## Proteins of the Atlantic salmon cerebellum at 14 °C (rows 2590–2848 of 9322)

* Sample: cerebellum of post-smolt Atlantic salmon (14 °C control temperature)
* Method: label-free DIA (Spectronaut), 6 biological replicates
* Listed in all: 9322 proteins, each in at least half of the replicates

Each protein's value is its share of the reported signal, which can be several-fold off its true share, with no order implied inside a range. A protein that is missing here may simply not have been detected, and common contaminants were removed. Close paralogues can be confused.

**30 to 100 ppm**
* abhea – Abhydrolase domain-containing protein 14A isoform X1 [A0A1S3P5P6]
* acyp1 – Acylphosphatase [A0A1S3SPT5]
* adam22 – Disintegrin and metalloproteinase domain-containing protein 22 [A0A1S3MYF7]
* afmid – Kynurenine formamidase [B5XB27]
* ahcyl2 – Adenosylhomocysteinase [A0A1S3MYR1]
* AIP – peptidylprolyl isomerase [B5X288]
* apoa1bp – NAD(P)H-hydrate epimerase [B5XGS4]
* ARPC3 – Actin-related protein 2/3 complex subunit 3 [B5X8R6]
* atp8a1 – Phospholipid-transporting ATPase [A0A1S3RQI6]
* CIB1 – Calcium and integrin-binding protein 1 [B9EN53]
* COR1A – Coronin [C0H959]
* CSN8 – COP9 signalosome complex subunit 8 [B9ELQ8]
* dead – Nuclear pore complex protein Nup93 [Q0H918]
* dvl1 – Segment polarity protein dishevelled homolog DVL-1 isoform X1 [A0A1S3LLT3]
* edc4 – Enhancer of mRNA-decapping protein 4 [A0A1S3MNZ3]
* EIF2A – Eukaryotic translation initiation factor 2A [B5X2E8]
* ETBR2 – Endothelin B receptor-like protein 2 [B5X230]
* ETFD – Electron transfer flavoprotein-ubiquinone oxidoreductase [B5X4B2]
* FGF1 – Multifunctional fusion protein [B5XGR3]
* flt2 – Flotillin [A0A1S3RL43]
* gnas – Guanine nucleotide-binding protein G(S) subunit alpha isoform X1 [A0A1S3MCZ6]
* golga7b – Golgin subfamily A member 7B isoform X1 [A0A1S3T0Y6]
* gps1 – COP9 signalosome complex subunit 1 isoform X1 [A0A1S3Q5T3]
* GSH0 – GCS light chain [C0HAI7]
* HMGT – High mobility group-T protein [C0HBP8]
* hnrnpl – Heterogeneous nuclear ribonucleoprotein L isoform X1 [A0A1S3NRD8]
* HS90A – Heat shock protein 90-alpha 1 [C0HAB6]
* IF6 – Eukaryotic translation initiation factor 6 [B5X888]
* ILEU – Leukocyte elastase inhibitor [B5X4J0]
* impa2 – Inositol-1-monophosphatase [A0A1S3QBB5]
* ITPA – Inosine triphosphate pyrophosphatase [B5DGK5]
* KGUA – guanylate kinase [B5X4R6]
* kiaa0196 – WASH complex subunit 5 [A0A1S3MK97]
* KU70 – ATP-dependent DNA helicase 2 subunit 1 [B5X1Q2]
* LIPO – Lipocalin [B5X6W0]
* LOC100136579 – Apolipoprotein B-100 isoform X2 [A0A1S3M8I4]
* LOC100194708 – Aminoacyl tRNA synthase complex-interacting multifunctional protein 1 [A0A1S3RDU7]
* LOC100196669 – S100 calcium binding protein V2-like [B5DGJ9]
* LOC100286406 – Collagen alpha-1(I) chain [A0A1S3S6G4]
* LOC106560285 – Nucleoprotein TPR [A0A1S3KIE3]
* LOC106560562 – Actin-related protein 2/3 complex subunit 5 [A0A1S3KL27]
* LOC106560618 – Ras-related protein Rab-6B isoform X1 [A0A1S3KKL3]
* LOC106560900 – Beta-2-syntrophin-like [A0A1S3KM30]
* LOC106561539 – tryptophan 5-monooxygenase [A0A1S3KR35]
* LOC106561857 – Annexin [A0A1S3KSM7]
* LOC106562352 – Lysine-specific histone demethylase [A0A1S3KVI8]
* LOC106562676 – Phosphatidylinositol transfer protein beta isoform-like isoform X2 [A0A1S3KWU1]
* LOC106562743 – UPF0606 protein KIAA1549L-like isoform X1 [A0A1S3KY59]
* LOC106562961 – Noelin-like isoform X1 [A0A1S3KY34]
* LOC106563186 – RNA-binding protein EWS-like isoform X1 [A0A1S3KZ92]
* LOC106563529 – Vesicular glutamate transporter 2.1-like [A0A1S3L1J4]
* LOC106563605 – Matrin-3-like [A0A1S3L2L4]
* LOC106564141 – Protein tweety homolog [A0A1S3L3U4]
* LOC106564358 – Protein O-GlcNAcase-like [A0A1S3L4J4]
* LOC106564395 – Uncharacterized protein isoform X1 [A0A1S3L4T2]
* LOC106564596 – Transmembrane channel-like protein [A0A1S3L5J9]
* LOC106564609 – 5-demethoxyubiquinone hydroxylase, mitochondrial [A0A1S3L6W7]
* LOC106565051 – Cytochrome c1, heme protein, mitochondrial-like [A0A1S3L8K8]
* LOC106565300 – ERC protein 2-like [A0A1S3L9U1]
* LOC106565369 – Bromodomain-containing protein 3-like isoform X1 [A0A1S3LA73]
* LOC106565434 – Erythrocyte band 7 integral membrane protein-like isoform X1 [A0A1S3LC39]
* LOC106565553 – Arrestin domain-containing protein 1-like isoform X1 [A0A1S3LBT1]
* LOC106565726 – Band 4.1-like protein 1 isoform X1 [A0A1S3LDP0]
* LOC106565867 – Solute carrier family 2, facilitated glucose transporter member 1-like [A0A1S3LDQ3]
* LOC106566046 – F-actin-capping protein subunit alpha [A0A1S3LEE2]
* LOC106566304 – Laminin subunit alpha-5-like [A0A1S3LFT9]
* LOC106566468 – Deoxyribonuclease gamma-like isoform X1 [A0A1S3LGD0]
* LOC106566934 – Mitochondrial fission process protein 1 [A0A1S3LJ71]
* LOC106567056 – Extended synaptotagmin-1-like isoform X1 [A0A1S3LK75]
* LOC106567057 – Low-density lipoprotein receptor-related protein 1-like isoform X1 [A0A1S3LLH9]
* LOC106567174 – Inactive dipeptidyl peptidase 10-like isoform X1 [A0A1S3LL01]
* LOC106567573 – Trafficking protein particle complex subunit 13 [A0A1S3LNV9]
* LOC106567831 – Transgelin [B5X7F2]
* LOC106567975 – Active breakpoint cluster region-related protein-like isoform X1 [A0A1S3LRD0]
* LOC106567991 – Flotillin [A0A1S3LRH4]
* LOC106568098 – Eukaryotic peptide chain release factor subunit 1 [A0A1S3LSR5]
* LOC106568513 – Lysosome membrane protein 2-like [A0A1S3LV03]
* LOC106568618 – Poly(U)-binding-splicing factor PUF60-like [A0A1S3LVD8]
* LOC106570300 – Septin [A0A1S3M3Z4]
* LOC106570326 – Large proline-rich protein BAG6 [A0A1S3M4V4]
* LOC106571112 – non-specific serine/threonine protein kinase [A0A1S3M7W0]
* LOC106571370 – Clavesin-2 [A0A1S3M9U9]
* LOC106571414 – Vacuolar protein sorting-associated protein VTA1 homolog [A0A1S3M9T7]
* LOC106571806 – Wiskott-Aldrich syndrome protein family member [A0A1S3MC39]
* LOC106572041 – Nudix hydrolase 20, chloroplastic-like [A0A1S3MDI3]
* LOC106572096 – Peptidase inhibitor 16-like [A0A1S3MDZ5]
* LOC106572358 – Regulation of nuclear pre-mRNA domain-containing protein 1B-like [A0A1S3MFP5]
* LOC106572885 – Ethylmalonyl-CoA decarboxylase-like [A0A1S3MIM3]
* LOC106573579 – Phospholipid hydroperoxide glutathione peroxidase, mitochondrial-like isoform X1 [A0A1S3MM00]
* LOC106573823 – Caytaxin-like isoform X1 [A0A1S3MNG5]
* LOC106574428 – Uncharacterized protein isoform X1 [A0A1S3MRM1]
* LOC106574534 – Mitogen-activated protein kinase kinase kinase kinase 4-like isoform X1 [A0A1S3MRT8]
* LOC106574738 – Peripheral plasma membrane protein CASK-like [A0A1S3MSM0]
* LOC106574851 – Microtubule-associated protein [A0A1S3MTD1]
* LOC106575157 – Protein TANC1-like isoform X1 [A0A1S3MVT4]
* LOC106575263 – Inactive dipeptidyl peptidase 10-like isoform X1 [A0A1S3MVL4]
* LOC106575684 – Propionyl-CoA carboxylase alpha chain, mitochondrial-like [A0A1S3MX84]
* LOC106575792 – Kalirin-like [A0A1S3MXJ6]
* LOC106576022 – Serine-threonine kinase receptor-associated protein-like [A0A1S3MZX9]
* LOC106576183 – Cyclin-dependent kinase 17-like [A0A1S3SGC6]
* LOC106577208 – Hypoxia-inducible factor 1-alpha inhibitor [A0A1S3N562]
* LOC106577878 – Ubiquitin carboxyl-terminal hydrolase [A0A1S3N8G4]
* LOC106578278 – RNA-binding protein Luc7-like 1 [A0A1S3NAZ6]
* LOC106578439 – Rho GTPase-activating protein 33-like isoform X1 [A0A1S3NC63]
* LOC106578954 – Phosphatidylinositol 3,4,5-trisphosphate 3-phosphatase and dual-specificity protein phosphatase PTEN [A0A1S3NES8]
* LOC106578960 – AMSH-like protease isoform X1 [A0A1S3NE59]
* LOC106579102 – G protein-activated inward rectifier potassium channel 1 [A0A1S3NFA3]
* LOC106579217 – H1 histone family, member 0 like 1 [B5DGS0]
* LOC106579465 – Pyruvate dehydrogenase E1 component subunit alpha [A0A1S3NHE5]
* LOC106579514 – Phospholipid-transporting ATPase [A0A1S3NHS1]
* LOC106579550 – ER membrane protein complex subunit 9-like isoform X1 [A0A1S3NHZ7]
* LOC106579615 – Polyadenylate-binding protein 2-like isoform X1 [A0A1S3NIF5]
* LOC106579752 – Phospholipid scramblase [A0A1S3NIW2]
* LOC106579756 – 3-ketoacyl-CoA thiolase B, peroxisomal-like [A0A1S3NIW7]
* LOC106580118 – Serine/threonine-protein kinase Chk2-like isoform X1 [A0A1S3NLI3]
* LOC106580440 – LETM1 domain-containing protein LETM2, mitochondrial-like [A0A1S3NNL8]
* LOC106580504 – Protein DEK-like isoform X1 [A0A1S3NP16]
* LOC106581769 – Calcium-binding mitochondrial carrier protein Aralar1-like [A0A1S3NW82]
* LOC106582245 – Succinate--CoA ligase [A0A1S3NZ88]
* LOC106582698 – DCC-interacting protein 13-alpha-like isoform X1 [A0A1S3P1H3]
* LOC106582918 – Cytochrome b-c1 complex subunit 1, mitochondrial-like [A0A1S3P342]
* LOC106583180 – SLIT-ROBO Rho GTPase-activating protein 3 isoform X1 [A0A1S3P4R4]
* LOC106583613 – Plectin-like isoform X1 [A0A1S3P7B1]
* LOC106583680 – Solute carrier family 12 member 5-like [A0A1S3P7T5]
* LOC106583682 – Solute carrier family 12 member 5-like isoform X1 [A0A1S3P7V6]
* LOC106583750 – RNA-binding protein 15B [A0A1S3P854]
* LOC106583792 – Plasma membrane calcium-transporting ATPase 2-like [A0A1S3P8F3]
* LOC106584401 – AP-3 complex subunit delta-1-like isoform X1 [A0A1S3PC53]
* LOC106584712 – Neuroplastin-like isoform X1 [A0A1S3PE47]
* LOC106584732 – Disintegrin and metalloproteinase domain-containing protein 10-like isoform X1 [A0A1S3PDR0]
* LOC106584740 – cAMP-regulated phosphoprotein 19-like [A0A1S3PDR9]
* LOC106585048 – Septin [A0A1S3PF94]
* LOC106585138 – non-specific serine/threonine protein kinase [A0A1S3PFT6]
* LOC106586174 – Plakophilin-4-like isoform X1 [A0A1S3PLN9]
* LOC106586321 – Kinesin-like protein [A0A1S3PMT4]
* LOC106587340 – SAFB-like transcription modulator isoform X1 [A0A1S3PTW2]
* LOC106587585 – 39S ribosomal protein L4, mitochondrial-like [A0A1S3PV74]
* LOC106588177 – Sorting nexin-27-like isoform X1 [A0A1S3PXK9]
* LOC106589091 – Protein FAM49A-like [B9ELH5]
* LOC106589665 – Paralemmin-3-like [A0A1S3Q630]
* LOC106589745 – Endoplasmic reticulum lectin [A0A1S3Q801]
* LOC106589946 – Nuclear factor 1 [A0A1S3Q7L2]
* LOC106589958 – Calpain-1 catalytic subunit-like [A0A1S3Q7I1]
* LOC106590001 – Dihydrolipoyllysine-residue succinyltransferase component of 2-oxoglutarate dehydrogenase complex, mitochondrial [A0A1S3Q7M9]
* LOC106590040 – Kinesin-like protein [A0A1S3Q7T5]
* LOC106590177 – Nuclear receptor-binding protein 2-like [A0A1S3QAB5]
* LOC106590340 – Vesicle-associated membrane protein-associated protein A-like isoform X1 [A0A1S3QBC4]
* LOC106591656 – Paralemmin-1-like [A0A1S3QET6]
* LOC106592181 – Collagen alpha-2(VI) chain-like [A0A1S3QG66]
* LOC106593278 – Epidermal growth factor receptor kinase substrate 8-like protein 2 [A0A1S3QJB2]
* LOC106593481 – AP complex subunit sigma [A0A1S3QJW3]
* LOC106594301 – ADP-ribosylation factor GTPase-activating protein 2-like isoform X1 [A0A1S3QME6]
* LOC106594746 – Probable serine carboxypeptidase CPVL [B5X1M9]
* LOC106594878 – Guanine nucleotide-binding protein subunit alpha-13-like [A0A1S3QPV9]
* LOC106595560 – mannosyl-glycoprotein endo-beta-N-acetylglucosaminidase [A0A1S3QSN5]
* LOC106596109 – Protein 4.1-like [A0A1S3QSE3]
* LOC106599718 – Cell division cycle 5-like protein [A0A1S3R2A9]
* LOC106599988 – Splicing factor 3A subunit 2-like [A0A1S3R3T2]
* LOC106600722 – Serine/threonine-protein phosphatase [A0A1S3R7P0]
* LOC106600930 – Calmodulin-regulated spectrin-associated protein 3-like isoform X1 [A0A1S3R8W4]
* LOC106601508 – SH3 and multiple ankyrin repeat domains protein 1-like [A0A1S3RAR3]
* LOC106601593 – TBC1 domain family member 10B-like isoform X1 [A0A1S3RAK3]
* LOC106601790 – Aminoacyl tRNA synthase complex-interacting multifunctional protein 2-like [A0A1S3RCZ0]
* LOC106602282 – inorganic diphosphatase [A0A1S3RD52]
* LOC106602948 – High mobility group protein B3-like isoform X1 [A0A1S3RHZ1]
* LOC106603076 – APC membrane recruitment protein 2-like [A0A1S3RIS1]
* LOC106603140 – EH domain-containing protein 1-like [A0A1S3RI50]
* LOC106603351 – Ras-related protein Rab-6A-like isoform X1 [A0A1S3RJD9]
* LOC106603450 – Rab GTPase-binding effector protein 1-like isoform X1 [A0A1S3RLF8]
* LOC106603600 – Misshapen-like kinase 1 isoform X1 [A0A1S3RKY8]
* LOC106603813 – CDKN2AIP N-terminal-like protein [A0A1S3RP11]
* LOC106604228 – Heat shock 70 kDa protein 4-like isoform X1 [A0A1S3RPA8]
* LOC106604541 – SEC23-interacting protein-like isoform X1 [A0A1S3RSE1]
* LOC106605108 – Nuclear inhibitor of protein phosphatase 1-like [A0A1S3RUD8]
* LOC106605492 – Glutamate receptor [A0A1S3RWR4]
* LOC106605545 – Xylose isomerase [A0A1S3RX30]
* LOC106606529 – Far upstream element-binding protein 2-like isoform X3 [A0A1S3S1H5]
* LOC106606694 – Delphilin-like [A0A1S3S2A8]
* LOC106606779 – Uncharacterized protein C19orf52-like [A0A1S3S2K0]
* LOC106607122 – Polymerase delta-interacting protein 3-like [A0A1S3S4B7]
* LOC106607298 – Serine/threonine-protein phosphatase 2A 55 kDa regulatory subunit B [A0A1S3S5I0]
* LOC106607850 – CAD protein [A0A1S3S8T2]
* LOC106608028 – Heme-binding protein 2-like [A0A1S3S9X7]
* LOC106608119 – Heterogeneous nuclear ribonucleoprotein U-like [A0A1S3SAG0]
* LOC106608292 – Transmembrane emp24 domain-containing protein 10-like [A0A1S3SBB1]
* LOC106608971 – Nucleolar protein 10 [A0A1S3SEH5]
* LOC106609839 – Ras-related protein Rab-21 [A0A1S3SJ12]
* LOC106610266 – General vesicular transport factor p115-like isoform X1 [A0A1S3SKX3]
* LOC106611329 – Microtubule-associated protein RP/EB family member 3-like [A0A1S3SRD5]
* LOC106611454 – Atlastin-1-like isoform X1 [A0A1S3SS21]
* LOC106611553 – Dihydropteridine reductase-like isoform X1 [A0A1S3SSN6]
* LOC106612311 – Actin cytoskeleton-regulatory complex protein PAN1-like [A0A1S3SWV9]
* LOC106612436 – ATP-binding cassette sub-family F member 3-like [A0A1S3SXH0]
* LOC106612563 – Glutathione S-transferase [A0A1S3SY85]
* LOC106612871 – Tripartite motif-containing protein 3-like isoform X1 [A0A1S3T040]
* LOC106613338 – Serine/threonine-protein phosphatase [A0A1S3T2X2]
* LOC106613719 – Phosphatidylinositol 4-phosphate 5-kinase type-1 gamma-like isoform X1 [A0A1S3T577]
* LOC106613802 – Guanine nucleotide-binding protein subunit alpha-11 isoform X2 [A0A1S3T5N4]
* LOC106613854 – Oxysterol-binding protein [A0A1S3T5Z9]
* mapk10 – Stress-activated protein kinase JNK [A0A1S3LTV9]
* mars – Methionine--tRNA ligase, cytoplasmic [A0A1S3LES7]
* mtfr1l – Mitochondrial fission regulator [A0A1S3L118]
* nrxn1 – Neurexin-1-beta isoform X1 [A0A1S3Q6E1]
* NUDC – Nuclear migration protein nudC [C0H9I3]
* opcml – Opioid-binding protein/cell adhesion molecule isoform X1 [A0A1S3RLA7]
* PAHX – phytanoyl-CoA dioxygenase [B5X313]
* PAPS2 – Bifunctional 3-phosphoadenosine 5-phosphosulfate synthetase 2 [B5X3P0]
* PECI – Enoyl-CoA delta isomerase 2, mitochondrial-like isoform X1 [C0HBB6]
* PEP19 – Brain-specific polypeptide PEP-19 [B9EM62]
* pfdn2 – Prefoldin subunit 2 isoform X1 [A0A1S3N9J0]
* polb – DNA polymerase [A0A1S3PF96]
* postn – periostin [A0A1S3L2U4]
* ppa1 – inorganic diphosphatase [A0A1S3N6B2]
* PPCT – Phosphatidylcholine transfer protein [B5XBG4]
* PPIE – Peptidyl-prolyl cis-trans isomerase E [B5XDR0]
* ppp1r7 – Protein phosphatase 1 regulatory (Inhibitor) subunit 7 [B5DFU0]
* PPT1 – Palmitoyl-protein thioesterase 1 [B5XBP6]
* PROF2 – Profilin [B5X5I8]
* PRP31 – U4/U6 small nuclear ribonucleoprotein Prp31 [C0HBK9]
* prune – Protein prune homolog isoform X1 [A0A1S3S0I1]
* PTA2 – Midkine-B-like [B9EQ52]
* PURB – Transcriptional activator protein Pur-beta [B5X2A4]
* PYGB – Alpha-1,4 glucan phosphorylase [C0H9H1]
* RED – Protein Red [C0HAI1]
* RL13A – 60S ribosomal protein L13a [B5XAJ8]
* RL7 – 60S ribosomal protein L7 [B5DGW4]
* RL7A – 60S ribosomal protein L7a [B5DGW5]
* RPAB1 – DNA-directed RNA polymerase II subunit E [B5X8S7]
* rrp12 – RRP12-like protein isoform X1 [A0A1S3N433]
* RS11 – 40S ribosomal protein S11 [Q9DF27]
* rs23 – 40S ribosomal protein S23 [B5DGX5]
* RS3 – DNA-(apurinic or apyrimidinic site) lyase [B5DGY4]
* RS5 – 40S ribosomal protein S5 [B5DGY6]
* rsu1 – Ras suppressor protein 1 isoform X1 [A0A1S3NBV2]
* S10A1 – Protein S100 [B5X9X0]
* sec23a – Protein transport protein SEC23 [A0A1S3RE31]
* selu – Selenoprotein U [A0A1S2X8A4]
* SPHM – N-sulphoglucosamine sulphohydrolase [B5X3L3]
* SPRE – Sepiapterin reductase [B5X3E6]
* stk24 – Serine/threonine-protein kinase 24 [A0A1S3PMC8]
* tapbp – TAP binding protein isoform X1 [Q0ZHH3]
* thap4 – THAP domain-containing protein 4 [A0A1S3R0Z6]
* THIO – Thioredoxin [B5X6M7]
* tmco1 – Calcium load-activated calcium channel [A0A1S3KJ63]
* TPM4 – Tropomyosin alpha-4 chain [B5X2S2]
* TPP1 – Tripeptidyl-peptidase 1 [B5X2E6]
* TR112 – Multifunctional methyltransferase subunit TRM112-like protein [B5XBY1]
* trappc1 – Trafficking protein particle complex subunit [A0A1S3QGI3]
* TWF1 – Twinfilin-1 [B5X2M7]
* ufc1 – Ubiquitin-fold modifier-conjugating enzyme 1 [B9EM04]
* VAPB – Vesicle-associated membrane protein-associated protein B-like isoform X2 [B5X1V1]
* VPS36 – Vacuolar protein-sorting-associated protein 36 [C0HAY1]
* vps52 – Vacuolar protein sorting-associated protein 52 homolog [A0A1S3PYH3]
* vwa8 – von Willebrand factor A domain-containing protein 8 [A0A1S3NXD6]
* wars – Tryptophan--tRNA ligase, cytoplasmic [A0A1S3KK07]
* wars2 – tryptophan--tRNA ligase [A0A1S3PPC3]
* WDR68 – DDB1- and CUL4-associated factor 7-like [B5X363]
* WDR82 – WD repeat-containing protein 82 [B5X8X9]
* zc2hc1a – Zinc finger C2HC domain-containing protein 1A isoform X1 [A0A1S3NCA7]